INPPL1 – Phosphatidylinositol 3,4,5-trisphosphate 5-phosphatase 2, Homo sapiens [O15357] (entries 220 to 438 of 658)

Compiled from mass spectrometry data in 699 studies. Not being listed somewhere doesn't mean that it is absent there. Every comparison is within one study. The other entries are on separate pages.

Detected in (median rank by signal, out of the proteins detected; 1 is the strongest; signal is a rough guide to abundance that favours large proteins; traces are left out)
  RKO cells: rank 2800 of 7000 (5 studies, 1200 to 3100)
  myoblasts: rank 2000 of 3400 (1 study)
  PLB-985 cells: rank 2600 of 5900 (1 study)
  mammary xenograft tumor (Homo sapiens with Mus musculus): rank 3100 of 8300 (1 study)
  MelJuSo cells: rank 2800 of 6700 (1 study)
  breast: rank 2800 of 6600 (2 studies, 1700 to 3800)
  HL-60 cells: rank 2600 of 5700 (3 studies, 930 to 2700)
  podocytes: rank 1700 of 2400 (1 study)
  iPSC-derived midbrain progenitor cells: rank 2800 of 6700 (1 study)
  KG-1 cells: rank 2600 of 6000 (1 study)
  colon organoids: rank 2500 of 5400 (2 studies, 1500 to 3500)
  SD-1 cells: rank 2600 of 5700 (1 study)
  myoblasts (Homo sapiens with Zika virus): rank 2000 of 3300 (1 study)
  CaOV3 cells: rank 2500 of 5000 (1 study)
  LS1034 cells: rank 3100 of 7900 (1 study)
  bone marrow mesenchymal stromal cells: rank 2700 of 5800 (1 study)
  ES-2 cells: rank 2400 of 4800 (1 study)
  gingival fibroblasts (Homo sapiens with Human alphaherpesvirus 1): rank 2500 of 5200 (1 study)
  A375 cells: rank 2700 of 6100 (11 studies, middle half 2500 to 3100)
  glioma stem cells: rank 3200 of 8500 (2 studies, 2900 to 3600)
  left atrium: rank 2600 of 5300 (1 study)
  trophectoderm-like cells: rank 3300 of 8600 (1 study)
  lymphoma cell lines: rank 3400 of 9100 (1 study)
  SET-2 cells: rank 2700 of 5900 (1 study)
  UT-7 cells: rank 2700 of 5900 (1 study)
  SNU-C5 cells: rank 3100 of 8000 (1 study)
  nasal mucosa: rank 2200 of 4000 (1 study)
  embryonic stem cells: rank 3200 of 8100 (4 studies, 2000 to 3900)
  valve interstitial cells: rank 3100 of 7600 (1 study)
  EA.hy926 cells: rank 3100 of 7900 (2 studies, 3000 to 3300)
  skin-derived mast cells: rank 2300 of 4100 (1 study)
  hepatocyte-like cells: rank 2000 of 3300 (1 study)
  AML cells: rank 2700 of 6000 (3 studies, 1400 to 4100)
  22Rv1 cells: rank 2600 of 5500 (6 studies, 1200 to 3600)
  MIA PaCa-2 cells: rank 2900 of 6500 (6 studies, 1900 to 4700)
  prefrontal cortex: rank 3300 of 8500 (1 study)
  SEM cells: rank 3200 of 8100 (1 study)
  brain microvascular endothelial cells: rank 2500 of 4900 (5 studies, 2300 to 2900)
  dermal fibroblasts: rank 2700 of 5700 (6 studies, 2100 to 3000)
  HCT-15 cells: rank 2800 of 5900 (2 studies, 1300 to 4200)
  HFF-1 cells (Homo sapiens with Human betaherpesvirus 5): rank 2600 of 5100 (1 study)
  macrophages: rank 2200 of 3600 (2 studies, 2000 to 2300)
  SIG-M5 cells: rank 2800 of 5800 (1 study)
  HMy2.C1R cells: rank 3200 of 7700 (1 study)
  metastatic pancreatic ductal adenocarcinoma tumor: rank 3000 of 7000 (1 study)
  EOL-1 cells: rank 2800 of 5900 (1 study)
  OV81.2 cells: rank 3100 of 7200 (1 study)
  glioblastoma cells: rank 3100 of 7200 (3 studies, 2400 to 3300)
  HMC3 cells: rank 3300 of 8100 (2 studies, 1900 to 4700)
  HFF-1 cells: rank 2700 of 5400 (3 studies, 2300 to 3300)
  Caco-2 cells: rank 2600 of 5200 (5 studies, 910 to 2900)
  SU.86.86 cells: rank 3300 of 7900 (1 study)
  iPSC-derived cardiac cells: rank 3000 of 6800 (1 study)
  mature monocyte-derived dendritic cells (Homo sapiens with human herpesvirus 2): rank 2300 of 3800 (1 study)
  SCaBER cells: rank 2700 of 5400 (1 study)
  Hep3B2.1-7 cells: rank 3000 of 6600 (1 study)
  induced pluripotent stem cells: rank 3300 of 7800 (13 studies, middle half 2800 to 3900)
  SH-SY5Y cells: rank 3200 of 7500 (11 studies, middle half 2500 to 3700)
  trophectoderm stem cells: rank 2000 of 3000 (1 study)
  LN-229 cells: rank 2000 of 2900 (1 study)
  microglia: rank 3200 of 7200 (1 study)
  PC-3 cells: rank 3100 of 6900 (7 studies, 2700 to 4600)
  A549 cells: rank 3100 of 6900 (21 studies, middle half 2500 to 3500)
  HLE-B3 cells: rank 2600 of 4600 (1 study)
  MV4-11 cells: rank 3100 of 6700 (5 studies, 2700 to 3900)
  mature monocyte-derived dendritic cells: rank 2300 of 3800 (1 study)
  lung endothelial cells: rank 3500 of 8500 (1 study)
  monocyte-derived mature dendritic cells: rank 2400 of 3900 (1 study)
  monocyte-derived mature dendritic cells (Homo sapiens with Human alphaherpesvirus 2): rank 2400 of 3900 (1 study)
  T cells: rank 2800 of 5300 (2 studies, 2600 to 2900)
  VCaP cells: rank 3200 of 7100 (1 study)
  H1299 cells: rank 3300 of 7500 (2 studies, 3000 to 3600)
  ACHN cells: rank 2200 of 3400 (1 study)
  ovarian tumor: rank 3300 of 7300 (3 studies, 1900 to 4300)
  MOLM-13 cells: rank 3300 of 7600 (2 studies, 2900 to 3800)
  gastric cancer cell lines: rank 3300 of 7500 (1 study)
  T-ALL cells: rank 3300 of 7500 (1 study)
  endothelial colony forming cells: rank 3500 of 8300 (1 study)
  brain organoids (Homo sapiens with Oropouche virus): rank 2800 of 5200 (1 study)
  ERα-CALUX cells: rank 2600 of 4700 (1 study)
  JeKo-1 cells: rank 2900 of 5500 (1 study)
  liver sinusoidal endothelial cells: rank 3200 of 6800 (1 study)
  kidney endothelial cells: rank 3600 of 8500 (1 study)
  cardiac endothelial cells: rank 3600 of 8400 (1 study)
  HEK293T cells: rank 3300 of 7000 (23 studies, middle half 2400 to 4300)
  neural stem cells: rank 3600 of 8400 (2 studies, 3200 to 3900)
  pheochromocytoma cells: rank 2300 of 3600 (1 study)
  A549-ACE2 cells (Homo sapiens with Severe acute respiratory syndrome coronavirus 2): rank 3000 of 6000 (2 studies, 2200 to 3800)
  cultured breast cell line: rank 3200 of 6900 (1 study)
  BLM cells: rank 3400 of 7700 (1 study)
  A549-ACE2 cells: rank 3000 of 6000 (2 studies, 2200 to 3800)
  BT-20 cells: rank 3500 of 8100 (1 study)
  HT-29 cells: rank 3600 of 8300 (4 studies, 2500 to 4200)
  KMS-34 cells: rank 2700 of 4700 (1 study)
  NCI-H1650 cells: rank 2300 of 3300 (1 study)
  CD4+ CAR-T cells: rank 2800 of 5100 (1 study)
  monocyte-derived mature dendritic cells (Homo sapiens with Human alphaherpesvirus 1): rank 2500 of 3900 (1 study)
  OECM-1 cells: rank 3200 of 6700 (1 study)
  Capan-2 cells: rank 2800 of 4900 (1 study)
  OMM2.5 cells: rank 2300 of 3400 (1 study)
  KGN cells: rank 2500 of 4100 (1 study)
  LPS141 cells: rank 3200 of 6600 (1 study)
  KM12L4a cells: rank 3000 of 5600 (1 study)
  HEK293 cells: rank 3400 of 7100 (25 studies, middle half 2400 to 4200)
  mature monocyte-derived dendritic cells (Homo sapiens with human herpesvirus 1): rank 2500 of 3800 (1 study)
  cerebral organoids: rank 3400 of 7200 (4 studies, 2200 to 4000)
  blood outgrowth endothelial cells: rank 3700 of 8300 (1 study)
  H4 neuroglioma cells: rank 2400 of 3500 (1 study)
  granulosa cells: rank 2900 of 5200 (2 studies, 2700 to 3100)
  C-28/I2 cells: rank 2500 of 3800 (1 study)
  anterior lens capsule: rank 3000 of 5500 (1 study)
  SK-MEL-2 cells: rank 3300 of 6600 (1 study)
  neural progenitor cells: rank 3500 of 7300 (3 studies, 3400 to 4400)
  CD4+CCR6+ T cells: rank 2900 of 5000 (1 study)
  OVCAR-3 cells: rank 3800 of 8700 (2 studies, 3200 to 4500)
  colorectal cancer organoids: rank 3300 of 6300 (2 studies, 2800 to 3700)
  fibroblasts (Homo sapiens with Human betaherpesvirus 5): rank 3400 of 6900 (1 study)
  SW1463 cells: rank 3800 of 8600 (1 study)
  PL-21 cells: rank 3100 of 5700 (1 study)
  HEK293T cells (Homo sapiens with Severe acute respiratory syndrome coronavirus 2): rank 3000 of 5200 (1 study)
  IGROV1 cells: rank 3000 of 5200 (1 study)
  HPAC cells: rank 3300 of 6100 (1 study)
  pericytes: rank 3300 of 6500 (1 study)
  A549 cells (Homo sapiens with Influenza B virus): rank 3000 of 5300 (1 study)
  brain endothelial cells: rank 3800 of 8500 (1 study)
  myocardium: rank 3200 of 6000 (1 study)
  cardiac organoids: rank 3000 of 5200 (2 studies, 2000 to 4000)
  iPSC-derived endothelial cells: rank 3400 of 6700 (1 study)
  aortic endothelial cells: rank 3900 of 8600 (1 study)
  LGG275 astrocytoma cells: rank 3100 of 5300 (1 study)
  liver endothelial cells: rank 3900 of 8400 (1 study)
  femoral artery: rank 2500 of 3600 (1 study)
  peripheral blood leukemia cells: rank 3200 of 5700 (2 studies, 3000 to 3400)
  blood neutrophils: rank 2700 of 4200 (4 studies, 2200 to 3000)
  T2 cells: rank 2900 of 4700 (1 study)
  HUVEC-CS cells: rank 3300 of 5900 (1 study)
  SK-N-BE(2) cells (Homo sapiens with Human alphaherpesvirus 3): rank 3200 of 5600 (1 study)
  NCI-H1975 cells: rank 3800 of 7900 (1 study)
  DLD-1 cells: rank 3800 of 7800 (4 studies, 3100 to 4700)
  MFM223 and MDA-MB-231 cells: rank 3600 of 6900 (1 study)
  IMR-90 cells: rank 3700 of 7500 (1 study)
  HUVEC: rank 3700 of 7500 (4 studies, 2100 to 4000)
  bronchial epithelial cells (Homo sapiens with Severe acute respiratory syndrome coronavirus 2): rank 3200 of 5400 (1 study)
  kidney cortex: rank 3400 of 6200 (1 study)
  synovial fibroblasts: rank 3300 of 6000 (1 study)
  induced neurons: rank 3800 of 7600 (3 studies, 2100 to 3800)
  iPSC-derived neurons: rank 3900 of 8100 (3 studies, 2300 to 5800)
  HaCaT cells: rank 4000 of 8400 (3 studies, 4000 to 4100)
  brain: rank 3100 of 5100 (3 studies, 3000 to 3200)
  bronchial epithelial cells (Homo sapiens with Severe acute respiratory syndrome-related coronavirus): rank 3200 of 5400 (1 study)
  HCT116 cells: rank 3600 of 6700 (15 studies, middle half 3000 to 4200)
  induced hepatocytes: rank 3400 of 5900 (1 study)
  pericytes (Homo sapiens with Human immunodeficiency virus 1 with Severe acute respiratory syndrome coronavirus 2): rank 3500 of 6500 (1 study)
  Huh1 cells: rank 3400 of 5900 (2 studies, 2200 to 4500)
  colon cancer cells: rank 3500 of 6100 (1 study)
  prostate cancer organoids: rank 3700 of 7100 (1 study)
  H4 cells: rank 3200 of 5100 (1 study)
  bronchial epithelial cells: rank 3300 of 5500 (1 study)
  leukemic stem/progenitor cells: rank 3900 of 7800 (1 study)
  SW620 cells: rank 3800 of 7300 (2 studies, 3000 to 4600)
  AC16 cells: rank 3600 of 6500 (2 studies, 3100 to 4100)
  pericytes (Homo sapiens with Severe acute respiratory syndrome coronavirus 2): rank 3600 of 6500 (1 study)
  H460 cells: rank 3600 of 6500 (1 study)
  white matter: rank 3700 of 6900 (1 study)
  pancreatic stellate cells: rank 2900 of 4200 (1 study)
  GP2d cells: rank 3700 of 6700 (1 study)
  liver: rank 3800 of 7000 (3 studies, 2600 to 4800)
  germinal vesicle oocytes: rank 3500 of 6000 (1 study)
  Ramos cells: rank 3700 of 6700 (2 studies, 3400 to 4000)
  ovarian carcinoma: rank 3000 of 4400 (1 study)
  trophoblast stem cells: rank 3300 of 5200 (2 studies, 2700 to 3800)
  A375R cells: rank 3400 of 5600 (1 study)
  HPAF-II cells: rank 3200 of 4900 (1 study)
  interventricular septum: rank 3400 of 5400 (1 study)
  dermal lymphatic endothelial cells: rank 3100 of 4600 (1 study)
  SK-N-BE(2) cells: rank 3700 of 6600 (2 studies, 3200 to 4200)
  HPNE cells: rank 3200 of 4900 (1 study)
  Huh7 cells (Homo sapiens with SARS coronavirus): rank 3700 of 6500 (1 study)
  colon: rank 3500 of 5800 (2 studies, 2800 to 4200)
  coronary artery endothelial cells: rank 3200 of 4800 (2 studies)
  NCI-H2030 cells: rank 3500 of 5600 (2 studies, 3400 to 3500)
  pancreatic neuroendocrine neoplasm: rank 3900 of 7000 (1 study)
  Calu-3 cells: rank 4000 of 7400 (2 studies, 3400 to 4600)
  transplanted colon organoids: rank 3200 of 4700 (1 study)
  mobilized peripheral blood CD34+ cells: rank 4200 of 8300 (1 study)
  testis: rank 3500 of 5700 (1 study)
  Burkitt lymphoma tumor: rank 3300 of 4900 (1 study)
  PANC-1 cells: rank 4000 of 7200 (4 studies, 2600 to 4400)
  Flp-In T-REx 293 cells: rank 4300 of 8300 (1 study)
  hippocampus: rank 3200 of 4800 (1 study)
  telencephalic organoids: rank 3600 of 5900 (1 study)
  perirhinal cortex: rank 3300 of 4900 (1 study)
  Ewing sarcoma xenograft tumors (Homo sapiens with Mus musculus): rank 3500 of 5600 (1 study)
  KCNR cells: rank 4400 of 8700 (1 study)
  umbilical vein endothelial cells: rank 3600 of 5900 (3 studies, 3500 to 3700)
  prostate cancer cells: rank 4700 of 9600 (1 study)
  Huh7 cells: rank 4200 of 7500 (8 studies, middle half 3000 to 4900)
  colon goblet cells: rank 4000 of 6800 (1 study)
  SW480 cells: rank 4300 of 7900 (5 studies, 1900 to 5000)
  lung tumor: rank 4000 of 6600 (3 studies, 2400 to 4100)
  Flp-In 293 cells: rank 4300 of 7700 (1 study)
  pancreas: rank 3900 of 6200 (1 study)
  LP-1 cells: rank 4500 of 8100 (1 study)
  A549-ACE2 cells (Homo sapiens with Severe acute respiratory syndrome-related coronavirus): rank 3700 of 5700 (1 study)
  PNT1A cells: rank 3600 of 5300 (1 study)
  U-87 MG cells: rank 4500 of 7900 (2 studies, 4100 to 4900)
  EGI-1 cells: rank 3900 of 5800 (1 study)
  OE33 cells: rank 3800 of 5500 (1 study)
  HaCaT cells (Homo sapiens with Human alphaherpesvirus 1): rank 3900 of 5800 (1 study)
  colorectal tumor: rank 4600 of 8000 (2 studies, 3800 to 5400)
  astrocytes (Homo sapiens with Severe acute respiratory syndrome coronavirus 2): rank 3800 of 5600 (1 study)
  liver metastasis: rank 4300 of 7000 (1 study)
  kidney: rank 4200 of 6400 (1 study)
  exocrine pancreas parenchyma: rank 4000 of 5900 (1 study)
  astrocytes (Homo sapiens with Human immunodeficiency virus 1 with Severe acute respiratory syndrome coronavirus 2): rank 3900 of 5600 (1 study)
  pluripotent stem cells: rank 3900 of 5600 (1 study)
  double-positive cells: rank 4000 of 5800 (1 study)
  HepG2 cells: rank 4700 of 7800 (9 studies, middle half 4000 to 5000)
  pancreatic islets: rank 4400 of 6900 (1 study)